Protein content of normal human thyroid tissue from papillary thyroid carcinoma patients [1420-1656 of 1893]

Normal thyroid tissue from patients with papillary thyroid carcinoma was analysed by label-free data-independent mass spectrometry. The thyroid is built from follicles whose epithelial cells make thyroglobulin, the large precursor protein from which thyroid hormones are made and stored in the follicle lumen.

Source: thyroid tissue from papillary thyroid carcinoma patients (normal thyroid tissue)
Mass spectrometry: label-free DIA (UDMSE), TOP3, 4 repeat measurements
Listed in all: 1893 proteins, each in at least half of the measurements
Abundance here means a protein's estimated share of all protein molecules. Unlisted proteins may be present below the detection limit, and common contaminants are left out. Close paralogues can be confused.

gene	description	share (ppm)
CSNK2A3	Casein kinase II subunit alpha 3	100
HYDIN	Hydrocephalus-inducing protein homolog	99
CPE	Carboxypeptidase E	99
COQ9	Ubiquinone biosynthesis protein COQ9, mitochondrial	99
OCIAD1	OCIA domain-containing protein 1	99
GART	Trifunctional purine biosynthetic protein adenosine-3	99
RPA3	Replication protein A 14 kDa subunit	98
UBR4	E3 ubiquitin-protein ligase UBR4	98
THUMPD1	THUMP domain-containing protein 1	98
TXN2	Thioredoxin, mitochondrial	98
ARL3	ADP-ribosylation factor-like protein 3	98
TLN2	Talin-2	97
PDLIM7	PDZ and LIM domain protein 7	97
DCUN1D1	DCN1-like protein 1	97
EIF3K	Eukaryotic translation initiation factor 3 subunit K	97
PHF5A	PHD finger-like domain-containing protein 5A	97
SERPINA6	Corticosteroid-binding globulin	97
COL3A1	Collagen alpha-1(III) chain	97
SKIC8	Superkiller complex protein 8	97
CAMP	Cathelicidin antimicrobial peptide	97
SNRPB2	U2 small nuclear ribonucleoprotein B''	96
SULT1A1	Sulfotransferase 1A1	96
PSMC1	26S proteasome regulatory subunit 4	96
OXSR1	Serine/threonine-protein kinase OSR1	96
FBLN5	Fibulin-5	96
RARS1	Arginine--tRNA ligase, cytoplasmic	96
NEFL	Neurofilament light polypeptide	96
EPHX2	Bifunctional epoxide hydrolase 2	96
PSMD9	26S proteasome non-ATPase regulatory subunit 9	95
TMEM205	Transmembrane protein 205	95
STAT1	Signal transducer and activator of transcription 1-alpha/beta	95
PSMD12	26S proteasome non-ATPase regulatory subunit 12	95
THYN1	Thymocyte nuclear protein 1	95
FN3KRP	Ketosamine-3-kinase	95
CAST	Calpastatin	95
COPS6	COP9 signalosome complex subunit 6	95
GPNMB	Transmembrane glycoprotein NMB	95
TWF2	Twinfilin-2	95
EIF3D	Eukaryotic translation initiation factor 3 subunit D	95
EIF3L	Eukaryotic translation initiation factor 3 subunit L	95
POFUT1	GDP-fucose protein O-fucosyltransferase 1	95
BCKDHB	2-oxoisovalerate dehydrogenase subunit beta, mitochondrial	94
FAHD1	Oxaloacetate tautomerase FAHD1, mitochondrial	94
CMAS	N-acylneuraminate cytidylyltransferase	94
GALK1	Galactokinase	94
CDH1	Cadherin-1	94
SLC25A12	Electrogenic aspartate/glutamate antiporter SLC25A12, mitochondrial	94
SRSF1	Serine/arginine-rich splicing factor 1	93
ITGB1	Integrin beta-1	93
PRPF8	Pre-mRNA-processing-splicing factor 8	93
ICAM1	Intercellular adhesion molecule 1	93
PPP2R1B	Serine/threonine-protein phosphatase 2A 65 kDa regulatory subunit A beta isoform	93
RECQL	ATP-dependent DNA helicase Q1	92
GCA	Grancalcin	92
DIABLO	Diablo IAP-binding mitochondrial protein	92
PSMD5	26S proteasome non-ATPase regulatory subunit 5	92
SURF4	Surfeit locus protein 4	92
NUDC	Nuclear migration protein nudC	92
TMPO	Lamina-associated polypeptide 2, isoform alpha	92
FAM3C	Protein FAM3C	92
CD74	HLA class II histocompatibility antigen gamma chain	91
F12	Coagulation factor XII	91
CSNK2B	Casein kinase II subunit beta	91
GORASP2	Golgi reassembly-stacking protein 2	91
DNAH2	Dynein axonemal heavy chain 2	91
PSMD4	26S proteasome non-ATPase regulatory subunit 4	91
RGN	Regucalcin	91
VAPA	Vesicle-associated membrane protein-associated protein A	91
HSD17B12	Very-long-chain 3-oxoacyl-CoA reductase	90
NAP1L1	Nucleosome assembly protein 1-like 1	90
C7	Complement component C7	90
RBBP4	Histone-binding protein RBBP4	90
LSP1	Lymphocyte-specific protein 1	90
IGHV6-1	Immunoglobulin heavy variable 6-1	90
IGFBP7	Insulin-like growth factor-binding protein 7	90
SLC25A11	Mitochondrial 2-oxoglutarate/malate carrier protein	90
EIF3G	Eukaryotic translation initiation factor 3 subunit G	90
SPRYD4	SPRY domain-containing protein 4	90
DCPS	m7GpppX diphosphatase	90
SCCPDH	Saccharopine dehydrogenase-like oxidoreductase	90
C8B	Complement component C8 beta chain	90
RAC2	Ras-related C3 botulinum toxin substrate 2	89
ISYNA1	Inositol-3-phosphate synthase 1	89
TXNDC12	Thioredoxin domain-containing protein 12	89
PSMD7	26S proteasome non-ATPase regulatory subunit 7	89
SFXN1	Sideroflexin-1	89
AKAP12	A-kinase anchor protein 12	89
TBL1XR1	F-box-like/WD repeat-containing protein TBL1XR1	89
CES1	Liver carboxylesterase 1	89
ETHE1	Persulfide dioxygenase ETHE1, mitochondrial	88
NHP2	H/ACA ribonucleoprotein complex subunit 2	88
MARCKS	Myristoylated alanine-rich C-kinase substrate	88
LBP	Lipopolysaccharide-binding protein	88
TUBA4B	Tubulin-like protein alpha-4B	88
RPRD1B	Regulation of nuclear pre-mRNA domain-containing protein 1B	88
EIF3A	Eukaryotic translation initiation factor 3 subunit A	88
RHOC	Rho-related GTP-binding protein RhoC	87
ARL8B	ADP-ribosylation factor-like protein 8B	87
CORO1C	Coronin-1C	87
UBXN6	UBX domain-containing protein 6	87
CACYBP	Calcyclin-binding protein	87
SH3GL1	Endophilin-A2	87
SNX9	Sorting nexin-9	87
LPCAT2	Lysophosphatidylcholine acyltransferase 2	86
UGDH	UDP-glucose 6-dehydrogenase	85
SNX12	Sorting nexin-12	85
RAB2A	Ras-related protein Rab-2A	85
UACA	Uveal autoantigen with coiled-coil domains and ankyrin repeats	85
BSG	Basigin	85
UFL1	E3 UFM1-protein ligase 1	85
MAT2B	Methionine adenosyltransferase 2 subunit beta	85
FARSB	Phenylalanine--tRNA ligase beta subunit	85
ACSL1	Long-chain-fatty-acid--CoA ligase 1	85
KANK2	KN motif and ankyrin repeat domain-containing protein 2	84
LONP1	Lon protease homolog, mitochondrial	84
PALM2AKAP2	PALM2-AKAP2 fusion protein	84
PIR	Pirin	84
EMD	Emerin	84
AHSA1	Activator of 90 kDa heat shock protein ATPase homolog 1	83
IGF2R	Cation-independent mannose-6-phosphate receptor	83
LRP1	Prolow-density lipoprotein receptor-related protein 1	83
TARS1	Threonine--tRNA ligase 1, cytoplasmic	83
CD44	CD44 antigen	83
SPTBN2	Spectrin beta chain, non-erythrocytic 2	83
ACY1	Aminoacylase-1	83
C1R	Complement C1r subcomponent	82
HNMT	Histamine N-methyltransferase	82
TNPO1	Transportin-1	82
GNB4	Guanine nucleotide-binding protein subunit beta-4	82
CAB39	Calcium-binding protein 39	82
BACC1	BPTF-associated chromatin complex component 1	82
FDPS	Farnesyl pyrophosphate synthase	82
CPPED1	Serine/threonine-protein phosphatase CPPED1	82
FLNC	Filamin-C	82
BOD1L1	Biorientation of chromosomes in cell division protein 1-like 1	82
GMDS	GDP-mannose 4,6 dehydratase	82
LAMP2	Lysosome-associated membrane glycoprotein 2	82
COPS5	COP9 signalosome complex subunit 5	81
NUBP2	Cytosolic Fe-S cluster assembly factor NUBP2	81
ADPRS	ADP-ribosylhydrolase ARH3	81
TNC	Tenascin	81
RBM47	RNA-binding protein 47	80
WASF2	Actin-binding protein WASF2	80
IMPDH2	Inosine-5'-monophosphate dehydrogenase 2	80
U2AF2	Splicing factor U2AF 65 kDa subunit	80
GMPR2	GMP reductase 2	80
SLC25A24	Mitochondrial adenyl nucleotide antiporter SLC25A24	80
AIP	AH receptor-interacting protein	80
AOC3	Amine oxidase [copper-containing] 3	80
PPP1R2	Protein phosphatase inhibitor 2	80
VBP1	Prefoldin subunit 3	79
DNAJB1	DnaJ homolog subfamily B member 1	79
TPM1	Tropomyosin alpha-1 chain	79
SMARCA5	SWI/SNF-related matrix-associated actin-dependent regulator of chromatin subfamily A member 5	79
SEC24C	Protein transport protein Sec24C	79
TMOD1	Tropomodulin-1	78
COL12A1	Collagen alpha-1(XII) chain	78
DCTN1	Dynactin subunit 1	78
MYH2	Myosin-2	78
HDAC1	Histone deacetylase 1	77
ACAD8	Isobutyryl-CoA dehydrogenase, mitochondrial	77
UROD	Uroporphyrinogen decarboxylase	77
SF3B1	Splicing factor 3B subunit 1	77
DTD1	D-aminoacyl-tRNA deacylase 1	77
EIF1AX	Eukaryotic translation initiation factor 1A, X-chromosomal	77
IARS1	Isoleucine--tRNA ligase, cytoplasmic	77
SERPINA4	Kallistatin	76
PPP2R2A	Serine/threonine-protein phosphatase 2A 55 kDa regulatory subunit B alpha isoform	76
GFPT1	Glutamine--fructose-6-phosphate aminotransferase [isomerizing] 1	76
TCEAL3	Transcription elongation factor A protein-like 3	76
GSPT1	Eukaryotic peptide chain release factor GTP-binding subunit ERF3A	76
ITGAV	Integrin alpha-V	76
ARL6IP5	PRA1 family protein 3	75
AP2A2	AP-2 complex subunit alpha-2	75
RRAS	Ras-related protein R-Ras	75
RCN2	Reticulocalbin-2	75
DENR	Density-regulated protein	74
TWF1	Twinfilin-1	74
MAGOH	Protein mago nashi homolog	74
H6PD	GDH/6PGL endoplasmic bifunctional protein	74
LRRC59	Leucine-rich repeat-containing protein 59	74
GPS1	COP9 signalosome complex subunit 1	74
EIF3E	Eukaryotic translation initiation factor 3 subunit E	74
MGST3	Glutathione S-transferase 3, mitochondrial	74
SYK	Tyrosine-protein kinase SYK	74
MYO1D	Unconventional myosin-Id	74
EIF3M	Eukaryotic translation initiation factor 3 subunit M	74
MNDA	Myeloid cell nuclear differentiation antigen	74
RAB5C	Ras-related protein Rab-5C	73
STAT3	Signal transducer and activator of transcription 3	73
RALA	Ras-related protein Ral-A	73
EML4	Echinoderm microtubule-associated protein-like 4	73
SRP68	Signal recognition particle subunit SRP68	72
RCC1	Regulator of chromosome condensation	72
VWF	von Willebrand factor	72
COL6A6	Collagen alpha-6(VI) chain	72
PTPN6	Tyrosine-protein phosphatase non-receptor type 6	72
DHRS7	Dehydrogenase/reductase SDR family member 7	72
DYNC1LI2	Cytoplasmic dynein 1 light intermediate chain 2	72
DNM1L	Dynamin-1-like protein	72
ATP1A2	Sodium/potassium-transporting ATPase subunit alpha-2	71
PSMD14	26S proteasome non-ATPase regulatory subunit 14	71
NAE1	NEDD8-activating enzyme E1 regulatory subunit	71
STK24	Serine/threonine-protein kinase 24	71
FERMT3	Fermitin family homolog 3	71
CKMT1A	Creatine kinase U-type, mitochondrial	71
EIF2S2	Eukaryotic translation initiation factor 2 subunit 2	71
YARS1	Tyrosine--tRNA ligase, cytoplasmic	71
ABCE1	ATP-binding cassette sub-family E member 1	71
BROX	BRO1 domain-containing protein BROX	70
STOM	Stomatin	70
TRAP1	Heat shock protein 75 kDa, mitochondrial	70
CA3	Carbonic anhydrase 3	70
PRKRA	Interferon-inducible double-stranded RNA-dependent protein kinase activator A	70
SMS	Spermine synthase	70
ST13P4	Putative protein FAM10A4	70
GCDH	Glutaryl-CoA dehydrogenase, mitochondrial	70
DPP4	Dipeptidyl peptidase 4	69
LYPLA2	Acyl-protein thioesterase 2	69
ACAT2	Acetyl-CoA acetyltransferase, cytosolic	69
CRABP2	Cellular retinoic acid-binding protein 2	69
RBM39	RNA-binding protein 39	69
GNAS	Guanine nucleotide-binding protein G(s) subunit alpha isoforms short	69
QARS1	Glutamine--tRNA ligase	69
ETF1	Eukaryotic peptide chain release factor subunit 1	69
HARS1	Histidine--tRNA ligase, cytoplasmic	69
DPF2	Zinc finger protein ubi-d4	68
MLEC	Malectin	68
ECHDC1	Ethylmalonyl-CoA decarboxylase	68
MRE11	Double-strand break repair protein MRE11	68
PPP6C	Serine/threonine-protein phosphatase 6 catalytic subunit	68
OLFML3	Olfactomedin-like protein 3	68
SART3	Spliceosome associated factor 3, U4/U6 recycling protein	68
THBS1	Thrombospondin-1	67
PSMD6	26S proteasome non-ATPase regulatory subunit 6	67
AFAP1L2	Actin filament-associated protein 1-like 2	67
PRPH	Peripherin	67